Rattus norvegicus Rpa3 (Replication protein A3) [D4A845]

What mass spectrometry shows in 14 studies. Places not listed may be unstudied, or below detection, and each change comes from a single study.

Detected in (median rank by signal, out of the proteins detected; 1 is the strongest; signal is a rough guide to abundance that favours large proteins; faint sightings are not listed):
astrocytes; no. 1500 of 3700 (1 study)
ovary; no. 1400 of 2400 (1 study)
oligodendrocyte precursor cells; no. 1800 of 3400 (1 study)
PC12 cells; no. 1900 of 3700 (2 studies, 1600 to 2200)
thymus; no. 2000 of 3800 (1 study)
INS-1 cells; no. 2400 of 4600 (1 study)
spinal cord; no. 3500 of 7100 (1 study)
atrial cardiomyocytes; no. 2900 of 4400 (1 study)
cardiomyocytes; no. 2800 of 4000 (1 study)
neurointermediate lobe of pituitary; no. 4100 of 7400 (2 studies, 3600 to 4600)
testis; no. 3700 of 5600 (1 study)

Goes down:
angiotumoroid (tumor cells plus microvascular fragments) vs tumor cell spheroid — angiotumoroids of primary rat breast tumor cells co-cultured with adipose-derived microvascular fragments in low-attachment culture vs spheroids of primary rat breast tumor cells grown in low-attachment culture — 3.3x (n=4)